# FAD/NAD(P)-binding oxidoreductase family protein (At1g55980), Arabidopsis thaliana

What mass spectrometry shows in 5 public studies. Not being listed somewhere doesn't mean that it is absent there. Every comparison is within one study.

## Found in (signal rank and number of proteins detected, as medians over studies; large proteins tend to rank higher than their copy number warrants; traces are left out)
  leaf	#2100 of 3700 (3 studies, 1900 to 2600)

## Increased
  seeds of Arabidopsis thaliana accession Cvi-0 vs seeds of Arabidopsis thaliana accession Col-0 | Cvi-0 vs Col-0, imbibed seeds, monosomal fraction | 2.3x (n=3)

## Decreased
  Arabidopsis thaliana plants | carbon starvation vs control with carbon, in atg5 knockout | 4x (n=4)
  Arabidopsis thaliana plants | carbon starvation vs control with carbon, in atg8 nine-gene mutant | 1.9x (n=4)